== 4-hydroxy-tetrahydrodipicolinate synthase (dapA) in Staphylococcus aureus [Q2FH43] ==

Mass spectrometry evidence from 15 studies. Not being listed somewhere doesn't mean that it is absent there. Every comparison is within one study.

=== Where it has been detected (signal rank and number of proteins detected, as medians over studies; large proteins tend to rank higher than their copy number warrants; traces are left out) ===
cultured cells	no. 870 of 1500 (8 studies, middle half 830 to 940)

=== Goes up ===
sorafenib-resistant isolate (2nd) vs wild type, in Staphylococcus aureus NCTC 8325 cells grown in B medium: 2× (n=4)
A549 cell infection environment vs TSB medium, in ciprofloxacin-resistant Staphylococcus aureus (strain NCTC 8325 background): 2.5× (n=3)
500 µM 2,2-dipyridyl (6 h) vs untreated, in Staphylococcus aureus USA300 LAC wild-type cells grown in TSB: 1.5× (n=3)
6 µM L15 (5 h) vs DMSO, in Staphylococcus aureus USA300 Lac (JE2) cells: 1.6× (n=4)
16 h vs 3 h of growth, in secreted proteins from Staphylococcus aureus USA300 LAC cultures grown in TSB: 2.6× (n=4)
cefazolin (16 µg/mL) vs untreated, in Staphylococcus aureus USA300 JE2 cultures in BHI broth: quantified only in cefazolin (n=3)
growth on bovine serum vs growth on BHI, in Staphylococcus aureus JE2 (MRSA) cultures grown on agar: 450× (n=5)
growth in milk vs growth on BHI, in Staphylococcus aureus JE2 (MRSA) cultures grown on agar: 41× (n=5)

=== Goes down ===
crizotinib (0.5x MIC, 1 h) vs untreated, in S. aureus Newman cultured in TSB: 1.5× (n=3)
crizotinib (0.5x MIC, 2 h) vs untreated, in S. aureus Newman cultured in TSB: 1.8× (n=3)
ciprofloxacin-resistant vs ciprofloxacin-sensitive strain, both in TSB medium, in ciprofloxacin-resistant Staphylococcus aureus (strain NCTC 8325 background) vs ciprofloxacin-sensitive Staphylococcus aureus (strain NCTC 8325 background): 1.8× (n=3)
monensin-resistant mutant 1 vs susceptible parent strain, in Staphylococcus aureus USA300 JE2 strains grown in Mueller-Hinton broth: 2.1× (n=2)
monensin-resistant mutant 2 vs susceptible parent strain, in Staphylococcus aureus USA300 JE2 strains grown in Mueller-Hinton broth: 4.6× (n=2)
monensin-resistant mutant 3 vs susceptible parent strain, in Staphylococcus aureus USA300 JE2 strains grown in Mueller-Hinton broth: 3.7× (n=2)
monensin-resistant mutant 4 vs susceptible parent strain, in Staphylococcus aureus USA300 JE2 strains grown in Mueller-Hinton broth: 4.2× (n=2)
growth in milk vs growth on bovine serum, in Staphylococcus aureus JE2 (MRSA) cultures grown on agar: 9.5× (n=5)

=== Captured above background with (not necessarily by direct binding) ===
PL10 probe enrichment vs DMSO, in probe-labelled proteins enriched from live Staphylococcus aureus USA300 TnpdxS cells: quantified only in PL10 (n=3)
PL11 probe enrichment vs DMSO, in probe-labelled proteins enriched from live Staphylococcus aureus USA300 TnpdxS cells: quantified only in PL11 (n=3)